Os02g0125700 – Os02g0125700 protein, Oryza sativa

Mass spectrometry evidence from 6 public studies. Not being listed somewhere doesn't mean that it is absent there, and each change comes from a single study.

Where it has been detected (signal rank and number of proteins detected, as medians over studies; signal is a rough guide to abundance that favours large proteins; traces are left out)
- shoot  rank 1400 of 4300 (1 study)
- shoot (Oryza sativa with Rhizoctonia solani)  rank 1500 of 4300 (1 study)
- seedling  rank 1500 of 4200 (1 study)
- leaf  rank 3400 of 7700 (4 studies, 1700 to 5500)

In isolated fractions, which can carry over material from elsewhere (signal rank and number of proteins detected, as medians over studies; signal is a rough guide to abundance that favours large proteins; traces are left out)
- shoot, extracellular vesicles (Oryza sativa with Rhizoctonia solani)  rank 940 of 3300 (1 study)